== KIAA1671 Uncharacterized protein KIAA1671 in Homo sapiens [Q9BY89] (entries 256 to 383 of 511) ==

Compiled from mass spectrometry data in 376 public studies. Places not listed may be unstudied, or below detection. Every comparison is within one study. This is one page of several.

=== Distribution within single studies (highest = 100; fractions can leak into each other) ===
SW1990 cells 100, HPAC cells 50, PANC-1 cells 26, AsPC-1 cells 22, down to MIA PaCa-2 cells 13
fractions of neural stem cells: nucleus 100, whole 62, cytosol 46
fractions of HEK293T cells: SEC61b-positive ER membrane vesicles 100, whole 47, microsomes 44
fractions of aorta: anion exchange late peak 100, heparin cation exchange peak 8, whole extract 6

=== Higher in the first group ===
FBL knockdown vs scrambled control, 96 h [cultured human cells]: 1.6× (n=3)
120 days of differentiation vs undifferentiated stem cells [human neocortex-derived neuroepithelial stem cell cultures]: 2.2× (n=2)
SDHA knockout vs control [human HEK293 cells]: 1.9× (n=3)
day 4 vs day 0 of neuronal differentiation [H9 human embryonic stem cells differentiating into induced neurons by NGN2 induction]: 1.4× (n=2)
day 6 vs day 0 of neuronal differentiation [H9 human embryonic stem cells differentiating into induced neurons by NGN2 induction]: 2× (n=2)
day 8 vs day 0 of neuronal differentiation [H9 human embryonic stem cells differentiating into induced neurons by NGN2 induction]: 1.8× (n=2)
day 10 vs day 0 of neuronal differentiation [H9 human embryonic stem cells differentiating into induced neurons by NGN2 induction]: 1.6× (n=2)
day 12 vs day 0 of neuronal differentiation [H9 human embryonic stem cells differentiating into induced neurons by NGN2 induction]: 1.4× (n=2)
iPSC 201B7 vs parental dermal fibroblasts [human induced pluripotent stem cells 201B7 vs human dermal fibroblasts HDF1388 in culture]: quantified only in iPSC (n=3)
day 7 of differentiation vs day 0 iPSCs [human Ff-I01 iPSCs differentiated into hepatocyte-like cells in 2D culture]: 1.8× (n=3)
day 9 of differentiation vs day 0 iPSCs [human Ff-I01 iPSCs differentiated into hepatocyte-like cells in 2D culture]: 1.4× (n=3)
day 13 of differentiation vs day 0 iPSCs [human Ff-I01 iPSCs differentiated into hepatocyte-like cells in 2D culture]: 1.5× (n=3)
chronic BRAF-inhibitor resistant vs parental, both DMSO-treated [human K029A melanoma cells]: 2.5× (n=3)
stimulation (anti-CD3/CD28, IL-12, IL-18, 18 h) vs IL-2 only [IL-2 expanded human MAIT cells isolated from blood and cultured]: 1.9× (n=4)
SW620 vs SW480 cells [human SW620 colorectal adenocarcinoma cells vs human SW480 colorectal adenocarcinoma cells]: 1.4× (n=3)
laminar shear stress vs static [human umbilical vein endothelial cells (HUVEC) cultured under flow or static conditions]: 2× (n=4)
laminar vs oscillatory shear stress [human umbilical vein endothelial cells (HUVEC) cultured under flow or static conditions]: 2× (n=4)

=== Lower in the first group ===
interferon gamma vs untreated [cultured human brain endothelial cells]: 1.6× (n=3)
BT-549 triple-negative breast cancer cells vs non-tumorigenic MCF-10A cells [human BT-549 breast cancer cells vs human MCF-10A breast epithelial cells]: 2× (n=9)
cortical organoids (IDMA medium) vs undifferentiated iPSCs [10-week cortical organoids differentiated from human induced pluripotent stem cells vs human induced pluripotent stem cells (UCLiOO017-A-1 line)]: quantified only in iPSC (n=3)
Barrett's esophagus vs normal esophagus [esophageal biopsies from humans]: 2× (n=5)
doxycycline-induced EWSR1-FLI1 knockdown vs untreated [human EW-22 Ewing sarcoma cells with doxycycline-inducible EWSR1-FLI1 shRNA]: 2× (n=3)
MG132 vs DMSO in cysteine-free medium [human HEK293T cells]: 1.5× (n=4)
NCGC-6782 (1 µM, 24 h) vs DMSO [human HT-1080 cells]: 1.9× (n=4)
PSTK knockout vs wild type [human HT-1080 cells]: 1.6× (n=5)
PSTK knockout vs wild type, both treated with BSO [human HT-1080 cells]: 2.9× (n=5)
Ngn2-induced neurons (18 days) vs hiPSCs [human hiPSC-derived Ngn2-induced neurons vs human hiPSCs]: 5× (n=2)
ATG12 knockout vs wild type [day-12 induced neurons derived from human H9 embryonic stem cells]: 1.4× (n=3)
day 7 of neuronal induction vs undifferentiated iPSCs [human iPSC-derived cells carrying doxycycline-inducible NGN2, cultured feeder-free]: 3.7× (n=3)
day 14 of neuronal induction vs undifferentiated iPSCs [human iPSC-derived cells carrying doxycycline-inducible NGN2, cultured feeder-free]: 3.4× (n=3)
aneurysm tissue without thrombus vs control aorta [infrarenal abdominal aorta tissue from human adults]: 4.7× (n=5)
day 17 of differentiation vs day 0 [human induced pluripotent stem cells differentiated into keratinocytes in culture]: 1.6× (n=5)
day 3 of neuronal differentiation vs undifferentiated iPSCs [human KOLF2.1J iPSCs differentiated into neurons in culture]: 2.2× (n=5)
day 7 of neuronal differentiation vs undifferentiated iPSCs [human KOLF2.1J iPSCs differentiated into neurons in culture]: 4.9× (n=5)
day 10 of neuronal differentiation vs undifferentiated iPSCs [human KOLF2.1J iPSCs differentiated into neurons in culture]: 11× (n=5)
day 14 of neuronal differentiation vs undifferentiated iPSCs [human KOLF2.1J iPSCs differentiated into neurons in culture]: 6.8× (n=5)
day 21 of neuronal differentiation vs undifferentiated iPSCs [human KOLF2.1J iPSCs differentiated into neurons in culture]: 6.7× (n=5)
day 5 vs day 0 of doxycycline-induced NGN3 differentiation [human NGN3-inducible iPSC-derived neurons (NGN3m line) differentiated in culture]: quantified only in Day 0 (n=3)
day 5 vs day 3 of doxycycline-induced NGN3 differentiation [human NGN3-inducible iPSC-derived neurons (NGN3m line) differentiated in culture]: quantified only in Day 3 (n=3)
LNCaP prostate cancer cells vs benign RWPE-1 cells, both in MEM [human LNCaP prostate cancer cells vs human RWPE-1 benign prostate epithelial cells]: 1.8× (n=3)
large cell neuroendocrine carcinoma vs adenocarcinoma [early-stage non-small cell lung cancer tumours]: 1.5× (n=10)
TGF-β1 (10 days) vs untreated [human MCF10A cells]: 1.4× (n=2)
palbociclib (7 days) vs DMSO, serum-free medium for the last 24 h [human MDA-MB-231 breast cancer cells]: 1.4× (n=3)
MDA-MB-231 triple-negative breast cancer cells vs non-tumorigenic MCF-10A cells [human MDA-MB-231 breast cancer cells vs human MCF-10A breast epithelial cells]: 2.6× (n=9)
CAF-induced MDSC vs immature dendritic cells [monocyte-derived myeloid cells from healthy human blood donors]: quantified only in Immature DC (n=3)
ALKAL2 with lorlatinib vs ALKAL2 alone, 24 h [human NB1 neuroblastoma cells]: 1.4× (n=2)
sotorasib (5 days) vs DMSO [human pancreatic ductal adenocarcinoma cells]: 1.6× (n=3)
5 uM brequinar (24 h) vs DMSO [human PaTu-8988T pancreatic cancer cells]: 1.4× (n=3)
day 3 vs day 0 of neuronal induction, 2D culture [human ReNcell neural stem cells differentiated into neurons]: 1.6× (n=2)
palbociclib alone (enlarged) vs palbociclib plus Torin1 for 6 days [human RPE1 cells arrested in G1 with palbociclib]: 1.5× (n=3)
KSFM vs MEM culture medium in RWPE-1 cells [human RWPE-1 benign prostate epithelial cells]: 1.6× (n=3)
10 µM TBBPA vs DMSO (4 days) [in vitro differentiated human SGBS adipocytes]: quantified only in DMSO 4 days (n=4)
10 µM TCBPA vs DMSO (4 days) [in vitro differentiated human SGBS adipocytes]: quantified only in DMSO 4 days (n=4)
10 µM TBBPA vs DMSO (8 days) [in vitro differentiated human SGBS adipocytes]: quantified only in DMSO 8 days (n=4)

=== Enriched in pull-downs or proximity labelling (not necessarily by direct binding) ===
3xFLAG-AMBRA1 pull-down vs 3xFLAG alone, both with pevonedistat [anti-FLAG pull-downs from human CHLA-266 atypical teratoid rhabdoid tumor cells]: quantified only in CHLA266 AMBRA1 inhibitor (n=5)
TurboID-KCNK3 pull-down vs YFP or empty-vector control [streptavidin pull-downs of biotinylated proteins from human cells expressing TurboID constructs]: quantified only in TurboID-KCNK3 (n=4)
C-terminally tagged ULK1 proximity labeling vs HA-miniTURBO-GFP [miniTURBO proximity-labeling pull-downs from human cells stably expressing HA-miniTURBO constructs]: 2.6× (n=3)
CBX2 pull-down vs parental control [nuclear extract pull-downs from human diffuse midline glioma cells]: quantified only in CBX2 wild-type (n=3)
GFP-METTL9 pull-down vs GFP alone [GFP-Trap pull-downs from human HEK-293 T-REx Flp-In cells]: quantified only in GFP-METTL9 (n=3)
RNPS1 RRM-TurboID vs NLS-TurboID control [streptavidin pull-downs of biotinylated proteins from human HEK293 Flp-In T-REx cells expressing FLAG-TurboID constructs]: quantified only in RNPS1 RRM (n=4)
EPOP L40A pull-down vs GFP alone [anti-FLAG pull-downs from human HEK293 cells stably expressing FLAG-HA-EPOP vs anti-FLAG pull-downs from human HEK293 cells stably expressing FLAG-HA-GFP]: quantified only in EPOP L40A (n=4)
EPOP C-terminal mutant pull-down vs GFP alone [anti-FLAG pull-downs from human HEK293 cells stably expressing FLAG-HA-EPOP vs anti-FLAG pull-downs from human HEK293 cells stably expressing FLAG-HA-GFP]: quantified only in EPOP Cterm mutant (n=4)
wild-type GATAD1 pull-down vs non-induced control [anti-FLAG pull-downs from human Flp-In T-REx HEK-293 cells expressing BirA-FLAG-GATAD1]: 2.7× (n=3)
GATAD1 S102A pull-down vs non-induced control [anti-FLAG pull-downs from human Flp-In T-REx HEK-293 cells expressing BirA-FLAG-GATAD1]: 2.6× (n=3)
inactive ARL5A (T30N) bait vs BioID2 alone [NeutrAvidin pull-downs of biotinylated proteins from human HEK293T cells expressing mitochondria-targeted BioID2 fusions]: 2.2× (n=3)
miniTurbo-CSNK1G1 (30 min biotin) vs miniTurbo-V5 alone (60 min biotin) [streptavidin pull-downs from human HEK293T cells]: quantified only in CK1γ1 bait (n=3)
BioID-Myc-EYA4 pull-down vs BioID-Myc alone [streptavidin pull-downs of biotinylated proteins from human HEK293T cells expressing BioID-Myc constructs]: 3.6× (n=4)
TRMT112-BirA* pull-down vs BirA* alone [BioID streptavidin pull-downs from human HEK293T cells]: 5× (n=5)
TurboID::SQSTM1 pull-down vs TurboID alone [streptavidin pull-downs of biotinylated proteins from human HEK-293T cells transduced with lentiviral constructs]: 19× (n=4)
BioID1-LRRK2 pull-down vs BioID1 tag alone [BioID1 streptavidin pull-downs from human HEK293T cells]: 8.8× (n=8)
RPL28-9xFLAG pull-down vs parental HEK293T pull-down [anti-FLAG pull-downs from human HEK293T cells]: 2.3× (n=4)
RPS18-9xFLAG pull-down vs parental HEK293T pull-down [anti-FLAG pull-downs from human HEK293T cells]: 2.1× (n=4)
anti-AAK1 IP from wild-type vs AAK1 knockout cells [anti-AAK1 immunoprecipitates from human hTERT RPE1 cells]: 7.8× (n=4)
Flag-Tet2CD pull-down vs empty vector pull-down [anti-FLAG pull-downs from human SW620 colon cancer cells]: quantified only in SW620 Tet2CD (n=3, technical repeats)

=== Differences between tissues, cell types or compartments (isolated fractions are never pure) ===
late vs early endosomes, infected without amphotericin B [Homo sapiens A549 cells]: 5× lower (n=3)
anion exchange late peak vs protein extract [guanidine-HCl extracts of thoracic aortic aneurysm tissue from patients]: 12× higher (n=4)
cancer-associated fibroblasts vs cancer cell lines [Homo sapiens]: 6.7× lower (n=3)
nucleus vs cytosol, resting cells [Homo sapiens CD4+ T cells]: 1.8× lower (n=3)
fibroblasts vs iPSCs [Homo sapiens]: 2.8× lower (n=3)
foreskin fibroblasts vs H9 embryonic stem cells [Homo sapiens]: 1.4× lower (n=3)
foreskin fibroblasts vs HS980 embryonic stem cells [Homo sapiens]: 1.4× lower (n=3)
nuclear fraction vs cytoplasmic fraction [Homo sapiens HEK293F cells]: quantified only in nucleus input (n=4)
HT-29 cells vs iPSCs [Homo sapiens]: 1.5× lower (n=3)
nucleus vs cytosol [human neural stem cells]: 2.2× higher (n=4)

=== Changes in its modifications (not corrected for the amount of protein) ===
S1012 phosphorylation (Q9BY89): DYRK1B-SFB overexpression (doxycycline, 36 h) vs DYRK1B control line [human RPE1 epithelial cells]: 1.3× higher (n=2)
S1019 phosphorylation (Q9BY89): MRTX1257 (24 h) vs DMSO [human NCI-H358 lung cancer cells]: 1.9× lower (n=4)
S1019 phosphorylation (Q9BY89): MRTX1257 (72 h) vs DMSO [human NCI-H358 lung cancer cells]: 1.5× lower (n=4)
S1019 phosphorylation (Q9BY89): MRTX1257 (24 h) vs DMSO [human MIA PaCa-2 pancreatic cancer cells]: 1.4× lower (n=4)
S1019 phosphorylation (Q9BY89): MRTX1257 (24 h) vs DMSO [human SW837 colorectal cancer cells]: 1.6× lower (n=4)
S1050 phosphorylation (Q9BY89): okadaic acid vs untreated [human retinal pigment epithelial cells]: 2× higher (n=3)
S1062 phosphorylation (Q9BY89): 10% serum (10 min) vs untreated [human DLD-1 cells]: 2.2× higher (n=4)
S1062 phosphorylation (Q9BY89): 10% serum (10 min) vs untreated [human HepG2 cells]: 1.7× higher (n=4)
S1062 phosphorylation (Q9BY89): 10% serum (10 min) vs untreated [human ML-1 cells]: 1.7× higher (n=4)
S1154 phosphorylation (Q9BY89): Salmonella infection (30 min) vs uninfected [human HCT116 cells]: 3.2× higher (n=3)
S1154 phosphorylation (Q9BY89): Salmonella infection (2 h) vs uninfected [human HCT116 cells]: 2.5× higher (n=3)
S1224 phosphorylation (Q9BY89): VEGFA (5 min) vs untreated [human coronary artery endothelial cells in culture]: 3.1× lower (n=4)
S1224 phosphorylation (Q9BY89): 10% serum (10 min) vs untreated [human HaCaT cells]: 4× lower (n=4)
S1224 phosphorylation (Q9BY89): Salmonella infection (30 min) vs uninfected [human HCT116 cells]: 2.9× higher (n=3)
S1224 phosphorylation (Q9BY89): Salmonella infection (2 h) vs uninfected [human HCT116 cells]: 2.4× higher (n=3)
S1224 phosphorylation (Q9BY89): DYRK1B-SFB overexpression (doxycycline, 36 h) vs DYRK1B control line [human RPE1 epithelial cells]: 1.5× higher (n=2)
S1224 phosphorylation (Q9BY89): DYRK1A(WT)-SFB overexpression vs parental [human RPE-1 retinal pigment epithelial cells]: 1.7× higher (n=4)
S1224 phosphorylation (Q9BY89): kinase-dead DYRK1A(K188R)-SFB vs wild-type DYRK1A-SFB overexpression [human RPE-1 retinal pigment epithelial cells]: 2.1× lower (n=4)
S1224 phosphorylation (Q9BY89): LB-100 (4 µM, 12 h) vs untreated [human SW-480 colorectal adenocarcinoma cells]: 1.6× lower (n=4)
S128 phosphorylation (Q9BY89): 10% serum (10 min) vs untreated [human cardiac myocytes (HCM) in culture]: 1.7× lower (n=4)
S128 phosphorylation (Q9BY89): 10% serum (10 min) vs untreated [human HaCaT cells]: 2.3× lower (n=4)
S128 phosphorylation (Q9BY89): glucagon vs vehicle [human hepatocellular carcinoma cells, phosphopeptide-enriched]: 2.3× lower (n=4)
S128 phosphorylation (Q9BY89): cisplatin for 24 h vs untreated, V5-CT45 cells [human OVCAR5 ovarian cancer cells]: 1.6× lower (n=4)
S128 phosphorylation (Q9BY89): USP7 inhibitor (2 h) vs untreated [human retinal pigment epithelial cells]: 1.4× higher (n=3)
S128 phosphorylation (Q9BY89): USP7 inhibitor (4 h) vs untreated [human retinal pigment epithelial cells]: 1.7× higher (n=2)
S128 phosphorylation (Q9BY89): okadaic acid vs untreated [human retinal pigment epithelial cells]: 1.4× higher (n=3)
S128 phosphorylation (Q9BY89): DYRK1B-SFB overexpression (doxycycline, 36 h) vs DYRK1B control line [human RPE1 epithelial cells]: 1.6× higher (n=2)
S128 phosphorylation (Q9BY89): DYRK1A(WT)-SFB overexpression vs parental [human RPE-1 retinal pigment epithelial cells]: 1.7× higher (n=4)
S128 phosphorylation (Q9BY89): kinase-dead DYRK1A(K188R)-SFB vs wild-type DYRK1A-SFB overexpression [human RPE-1 retinal pigment epithelial cells]: 2.1× lower (n=4)
S1312 phosphorylation (Q9BY89): HBSS starvation (1 h) vs fed DMEM [human A549 cells]: 1.8× lower (n=6)
S1312 phosphorylation (Q9BY89): 10% serum (10 min) vs untreated [human DLD-1 cells]: 2.4× lower (n=4)
S1312 phosphorylation (Q9BY89): 10% serum (10 min) vs untreated [human HaCaT cells]: 2.5× lower (n=4)
S1312 phosphorylation (Q9BY89): DYRK1A(WT)-SFB overexpression vs parental [human RPE-1 retinal pigment epithelial cells]: 1.4× higher (n=4)
S1312 phosphorylation (Q9BY89): kinase-dead DYRK1A(K188R)-SFB vs wild-type DYRK1A-SFB overexpression [human RPE-1 retinal pigment epithelial cells]: 1.6× lower (n=4)
S1312 phosphorylation (Q9BY89): MRTX1257 (72 h) vs DMSO [human SW837 colorectal cancer cells]: 1.3× lower (n=4)
S1366 phosphorylation (Q9BY89): MRTX1257 (72 h) vs DMSO [human NCI-H358 lung cancer cells]: 1.5× lower (n=4)
S1366 phosphorylation (Q9BY89): 10% serum (10 min) vs untreated [human HepG2 cells]: 2.3× lower (n=4)
S1366 phosphorylation (Q9BY89): cisplatin for 24 h vs untreated, V5-CT45 cells [human OVCAR5 ovarian cancer cells]: 17× higher (n=4)
S1366 phosphorylation (Q9BY89): okadaic acid vs untreated [human retinal pigment epithelial cells]: 1.4× lower (n=3)
S1441 phosphorylation (Q9BY89): 10% serum (10 min) vs untreated [human HaCaT cells]: 3.3× higher (n=4)